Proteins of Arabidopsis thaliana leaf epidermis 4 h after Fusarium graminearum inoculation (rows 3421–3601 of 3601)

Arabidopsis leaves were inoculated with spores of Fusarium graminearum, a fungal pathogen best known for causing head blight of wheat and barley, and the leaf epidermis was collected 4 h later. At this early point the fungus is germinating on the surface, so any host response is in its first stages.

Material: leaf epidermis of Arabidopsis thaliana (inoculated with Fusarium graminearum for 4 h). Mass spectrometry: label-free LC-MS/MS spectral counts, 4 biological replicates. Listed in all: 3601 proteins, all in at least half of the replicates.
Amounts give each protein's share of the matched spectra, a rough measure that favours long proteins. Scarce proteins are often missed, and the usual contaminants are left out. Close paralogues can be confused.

Gene name,Accession,Description,Amount (ppm),Detected in
CRK42,Q9FNE1,Cysteine-rich receptor-like protein kinase 42,40,3/4
DMR6,Q9FLV0,Protein DOWNY MILDEW RESISTANCE 6,40,3/4
ATO,Q9FG01,Splicing factor SF3a60 homolog,40,3/4
rpoA,P56762,DNA-directed RNA polymerase subunit alpha,40,3/4
At5g03370,AT5G03370,acylphosphatase family,40,3/4
At4g01897,AT4G01897,unknown protein,40,3/4
PEX7,Q9XF57,Peroxisome biogenesis protein 7,40,3/4
RS31,P92964,Serine/arginine-rich splicing factor RS31,40,3/4
AGM2,Q9FYG0,Arabinogalactan O-methyltransferase 2,40,3/4
PUX1,Q9LK22,Plant UBX domain-containing protein 1,40,3/4
At1g15860,AT1G15860,Domain of unknown function (DUF298),40,3/4
ASN1,P49078,Asparagine synthetase [glutamine-hydrolyzing] 1,40,3/4
At3g23540,AT3G23540,alpha/beta-Hydrolases superfamily protein,40,3/4
At3g13060,AT3G13060,evolutionarily conserved C-terminal region 5,40,3/4
GRXS14,Q84Y95,"Monothiol glutaredoxin-S14, chloroplastic",40,3/4
At3g12760,AT3G12760,Defective in cullin neddylation protein,40,3/4
At4g15790,AT4G15790,unknown protein,40,3/4
At3g08680,Q9C9Y8,Probable inactive receptor kinase At3g08680,40,3/4
PRA1B4,O80915,PRA1 family protein B4,40,3/4
CB5-A,Q9FDW8,Cytochrome b5 isoform A,40,3/4
MAGO,O23676,Protein mago nashi homolog,40,3/4
At2g12400,AT2G12400,unknown protein,40,3/4
At2g32600,AT2G32600,hydroxyproline-rich glycoprotein family protein,40,3/4
LECRKS1,Q9M9E0,L-type lectin-domain containing receptor kinase S.1,40,3/4
At4g28740,AT4G28740,FUNCTIONS IN: molecular_function unknown,40,3/4
At5g59250,Q0WWW9,"D-xylose-proton symporter-like 3, chloroplastic",40,3/4
atpI,P56758,"ATP synthase subunit a, chloroplastic",40,3/4
At4g27595,F4JJP1,"WEB family protein At4g27595, chloroplastic",40,3/4
AFP1,Q9LQ98,Ninja-family protein AFP1,40,3/4
MS3,Q0WNZ5,"5-methyltetrahydropteroyltriglutamate--homocysteine methyltransferase 3, chloroplastic",40,3/4
SCPL48,Q56WF8,Serine carboxypeptidase-like 48,40,3/4
At5g08180,Q9LEY9,H/ACA ribonucleoprotein complex subunit 2-like protein,40,3/4
NCBP,Q9FK59,Eukaryotic translation initiation factor NCBP,40,3/4
At5g19050,AT5G19050,alpha/beta-Hydrolases superfamily protein,40,3/4
SAC4,Q7XZU1,Phosphoinositide phosphatase SAC4,40,3/4
ALT3,Q8W583,"Acyl-acyl carrier protein thioesterase ATL3, chloroplastic",40,3/4
BGLU25,O82772,Probable inactive beta-glucosidase 25,40,3/4
MOS11,Q9LZ08,Protein MODIFIER OF SNC1 11,40,3/4
At5g24260,AT5G24260,prolyl oligopeptidase family protein,40,3/4
LTP4,Q9LLR6,Non-specific lipid-transfer protein 4,40,3/4
COPT6,Q8GWP3,Copper transporter 6,40,3/4
At5g48380,Q9ASS4,Probably inactive leucine-rich repeat receptor-like protein kinase At5g48380,40,3/4
At5g55530,AT5G55530,Calcium-dependent lipid-binding (CaLB domain) family protein,40,3/4
XI-H,F4JM19,Myosin-14,40,3/4
AK2,O23653,"Aspartokinase 2, chloroplastic",40,3/4
ISA2,Q8L735,"Isoamylase 2, chloroplastic",40,3/4
CSN7,Q94JU3,COP9 signalosome complex subunit 7,40,3/4
At2g20920,AT2G20920,Protein of unknown function (DUF3353),40,2/4
SCPL51,Q67Y83,Serine carboxypeptidase-like 51,40,2/4
SULTR4;1,Q9FY46,"Sulfate transporter 4.1, chloroplastic",40,2/4
VPS20.2,Q9FY89,Vacuolar protein sorting-associated protein 20 homolog 2,40,2/4
FPGS1,F4K2A1,Folylpolyglutamate synthase,40,2/4
GLCAK1,Q93ZC9,Glucuronokinase 1,40,2/4
ERF1-1,Q39097,Eukaryotic peptide chain release factor subunit 1-1,40,2/4
CRR42,F4K6X0,"Protein CHLORORESPIRATORY REDUCTION 42, chloroplastic",40,2/4
MAP1A,Q9SLN5,Methionine aminopeptidase 1A,40,2/4
KAI2,Q9SZU7,Probable esterase KAI2,40,2/4
CESA1,O48946,Cellulose synthase A catalytic subunit 1 [UDP-forming],40,2/4
STL1,O22943,Probable glycosyltransferase STELLO1,40,2/4
KPHMT1,O82357,"3-methyl-2-oxobutanoate hydroxymethyltransferase 1, mitochondrial",40,2/4
At5g56590,Q9FJU9,"Glucan endo-1,3-beta-glucosidase 13",40,2/4
PTAC14,Q84JF5,Protein PLASTID TRANSCRIPTIONALLY ACTIVE 14,40,2/4
SWO1,F4JP43,Protein SWOLLEN 1,40,2/4
UGT80A2,Q9M8Z7,Sterol 3-beta-glucosyltransferase UGT80A2,40,2/4
RNS2,P42814,Ribonuclease 2,40,2/4
At1g11330,Q9SXB8,G-type lectin S-receptor-like serine/threonine-protein kinase At1g11330,40,2/4
At1g55890,Q9LG23,Small ribosomal subunit protein mS78 (rPPR3a),40,2/4
CYP71B15,Q9LW27,Bifunctional dihydrocamalexate synthase/camalexin synthase,21,2/4
At5g24460,AT5G24460,unknown protein,21,2/4
At3g52760,AT3G52760,Integral membrane Yip1 family protein,21,2/4
PME34,Q9M3B0,Probable pectinesterase/pectinesterase inhibitor 34,21,2/4
At5g57950,AT5G57950,"26S proteasome regulatory subunit, putative",21,2/4
At5g13260,AT5G13260,unknown protein,21,2/4
FPS1,Q09152,"Farnesyl pyrophosphate synthase 1, mitochondrial",21,2/4
PDH-E1 BETA,Q9C6Z3,"Pyruvate dehydrogenase E1 component subunit beta-2, chloroplastic",21,2/4
ABCD1,Q94FB9,ABC transporter D family member 1,21,2/4
At5g50840,AT5G50840,Alpha-taxilin-like protein,21,2/4
OEP24B,Q8H0Y1,"Outer envelope pore protein 24B, chloroplastic",21,2/4
CYP23,Q8LDR3,Peptidyl-prolyl cis-trans isomerase CYP23,21,2/4
DBR4,Q8H1D4,Double-stranded RNA-binding protein 4,21,2/4
NTF2A,Q9FZK4,Nuclear transport factor 2A,21,2/4
NRP2,Q8LC68,NAP1-related protein 2,21,2/4
MUR3,Q7XJ98,Xyloglucan galactosyltransferase MUR3,21,2/4
At3g59500,AT3G59500,Integral membrane HRF1 family protein,21,2/4
At1g28660,Q9FPE4,GDSL esterase/lipase At1g28660,21,2/4
PUX2,Q9ZU93,Plant UBX domain-containing protein 2,21,2/4
IQM1,O82645,IQ domain-containing protein IQM1,21,2/4
NANA,Q9LTW4,"Aspartic proteinase NANA, chloroplast",21,2/4
IMP1B,Q84VZ6,Mitochondrial ATP-independent inner membrane protease subunit 2,21,2/4
AERO2,Q7X9I4,Endoplasmic reticulum oxidoreductin-2,21,2/4
At1g56110,AT1G56110,homolog of nucleolar protein NOP56,21,2/4
At1g53645,AT1G53645,hydroxyproline-rich glycoprotein family protein,21,2/4
CYP98A3,O22203,Cytochrome P450 98A3,21,2/4
RBG3,Q9FNR1,"Glycine-rich RNA-binding protein 3, mitochondrial",21,2/4
At4g12790,AT4G12790,P-loop containing nucleoside triphosphate hydrolases superfamily protein,21,2/4
ECA3,Q9SY55,"Calcium-transporting ATPase 3, endoplasmic reticulum-type",21,2/4
At1g61690,AT1G61690,phosphoinositide binding,21,2/4
At2g32850,AT2G32850,Protein kinase superfamily protein,21,2/4
CDS1,O04928,Phosphatidate cytidylyltransferase 1,21,2/4
FH7,Q9XIE0,Formin-like protein 7,21,2/4
At2g37240,Q9ZUU2,"Thioredoxin-like protein AAED1, chloroplastic",21,2/4
At5g19485,AT5G19485,transferases,21,2/4
At4g17270,Q9M0M4,Putative MO25-like protein At4g17270,21,2/4
At2g41040,Q0WPT7,"Uncharacterized methyltransferase At2g41040, chloroplastic",21,2/4
ATJ15,Q9ZSY2,Chaperone protein dnaJ 15,21,2/4
SH3P1,Q9C865,SH3 domain-containing protein 1,21,2/4
At3g27230,AT3G27230,S-adenosyl-L-methionine-dependent methyltransferases superfamily protein,21,2/4
ACT,Q9FNP9,Agmatine coumaroyltransferase,21,2/4
At2g18690,AT2G18690,unknown protein,21,2/4
SR34,O22315,Serine/arginine-rich-splicing factor SR34,21,2/4
At3g47590,AT3G47590,alpha/beta-Hydrolases superfamily protein,21,2/4
SRK2B,Q9C958,Serine/threonine-protein kinase SRK2B,21,2/4
At5g02740,AT5G02740,Ribosomal protein S24e family protein,21,2/4
RPA2A,Q9ZQ19,Replication protein A 32 kDa subunit A,21,2/4
NDA2,O80874,"Internal alternative NAD(P)H-ubiquinone oxidoreductase A2, mitochondrial",21,2/4
At1g17620,AT1G17620,Late embryogenesis abundant (LEA) hydroxyproline-rich glycoprotein family,21,2/4
At2g44870,AT2G44870,unknown protein,21,2/4
CEP3,Q9STL5,KDEL-tailed cysteine endopeptidase CEP3,21,2/4
TOM2A,Q9C5W7,Tobamovirus multiplication protein 2A,21,2/4
TIC56,Q7Y1W1,"Protein TIC 56, chloroplastic",21,2/4
VPS33,Q94KJ7,Vacuolar protein-sorting-associated protein 33 homolog,21,2/4
At5g59210,AT5G59210,myosin heavy chain-related,21,2/4
At2g03820,AT2G03820,nonsense-mediated mRNA decay NMD3 family protein,21,2/4
At1g69250,AT1G69250,Nuclear transport factor 2 (NTF2) family protein with RNA binding (RRM-RBD-RNP motifs) domain,21,2/4
At4g37190,AT4G37190,"LOCATED IN: cytosol, plasma membrane",21,2/4
PHB3,O04331,"Prohibitin-3, mitochondrial",21,2/4
ASB1,Q42565,"Anthranilate synthase beta subunit 1, chloroplastic",21,2/4
At5g04550,AT5G04550,Protein of unknown function (DUF668),21,2/4
PH1,Q9ST43,Pleckstrin homology domain-containing protein 1,21,2/4
KPHMT2,Q9M315,"3-methyl-2-oxobutanoate hydroxymethyltransferase 2, mitochondrial",21,2/4
At1g29840,AT1G29840,alpha/beta-Hydrolases superfamily protein,21,2/4
TIP41L,Q8VXY4,TIP41-like protein,21,2/4
SPS2,Q76FS5,"Solanesyl diphosphate synthase 2, chloroplastic",21,2/4
At4g17650,AT4G17650,Polyketide cyclase / dehydrase and lipid transport protein,21,2/4
At3g55140,AT3G55140,Pectin lyase-like superfamily protein,20,2/4
CHR17,F4JY24,ISWI chromatin-remodeling complex ATPase CHR17,20,2/4
HMGB4,Q42344,High mobility group B protein 4,20,2/4
S-ACP-DES1,Q9LF04,"Stearoyl-[acyl-carrier-protein] 9-desaturase 1, chloroplastic",20,2/4
At1g25375,AT1G25375,Metallo-hydrolase/oxidoreductase superfamily protein,20,2/4
At5g16040,AT5G16040,Regulator of chromosome condensation (RCC1) family protein,20,2/4
FKGP,Q9LNJ9,Bifunctional fucokinase/GDP-fucose pyrophosphorylase,20,2/4
At4g10280,AT4G10280,RmlC-like cupins superfamily protein,20,2/4
GLO3,Q24JJ8,Peroxisomal (S)-2-hydroxyacid oxidase GLO3,20,2/4
At3g08840,AT3G08840,D-alanine--D-alanine ligase family,20,2/4
AP5M,Q8W0Z6,AP-5 complex subunit mu,20,2/4
At1g49740,AT1G49740,PLC-like phosphodiesterases superfamily protein,20,2/4
At2g35800,AT2G35800,mitochondrial substrate carrier family protein,20,2/4
SNX2B,B9DFS6,Sorting nexin 2B,20,2/4
At3g01930,AT3G01930,Major facilitator superfamily protein,20,2/4
MitHPPK/DHPS,Q9SZV3,"Folate synthesis bifunctional protein, mitochondrial",20,2/4
LSM2,Q1H595,Sm-like protein LSM2,20,2/4
At5g56140,Q9FKT4,KH domain-containing protein At5g56140,20,2/4
PME61,Q9FK05,Probable pectinesterase/pectinesterase inhibitor 61,20,2/4
At4g40050,AT4G40050,Protein of unknown function (DUF3550/UPF0682),20,2/4
At5g66675,Q8GW16,UPF0496 protein At5g66675,20,2/4
PXN,O04200,Peroxisomal nicotinamide adenine dinucleotide carrier,20,2/4
NADP-ME1,O82191,NADP-dependent malic enzyme 1,20,2/4
PIMT1,Q42539,Protein-L-isoaspartate O-methyltransferase 1,20,2/4
HSP70-14,Q9S7C0,Heat shock 70 kDa protein 14,20,2/4
SRK2D,Q39192,Serine/threonine-protein kinase SRK2D,20,2/4
At1g66520,AT1G66520,"formyltransferase, putative",20,2/4
URH1,Q9SJM7,Uridine nucleosidase 1,20,2/4
PEX14,Q9FXT6,Peroxisomal membrane protein PEX14,20,2/4
ACA7,O64806,"Putative calcium-transporting ATPase 7, plasma membrane-type",20,2/4
CTL1,Q9MA41,Chitinase-like protein 1,20,2/4
PLR3,O65679,Probable pinoresinol-lariciresinol reductase 3,20,2/4
At3g17350,AT3G17350,unknown protein,20,2/4
RANBP1C,P92985,Ran-binding protein 1 homolog c,20,2/4
At5g20400,AT5G20400,2-oxoglutarate (2OG) and Fe(II)-dependent oxygenase superfamily protein,20,2/4
At1g65220,AT1G65220,ARM repeat superfamily protein,20,2/4
At2g34970,AT2G34970,Trimeric LpxA-like enzyme,20,2/4
MAPDA,Q8LPL7,N6-mAMP deaminase,20,2/4
LSM6B,O22823,Sm-like protein LSM36B,20,2/4
CKA1,Q08467,Casein kinase II subunit alpha-1,20,2/4
IBR3,Q8RWZ3,Probable acyl-CoA dehydrogenase IBR3,20,2/4
GLCNAC1PUT1,Q940S3,UDP-N-acetylglucosamine diphosphorylase 1,20,2/4
At2g39960,P58684,Signal peptidase complex subunit 2,20,2/4
SQS1,P53799,Squalene synthase 1,20,2/4
At2g21820,AT2G21820,unknown protein,20,2/4
At4g22285,AT4G22285,Ubiquitin C-terminal hydrolases superfamily protein,20,2/4
LEA7,Q96270,Late embryogenesis abundant protein 7,20,2/4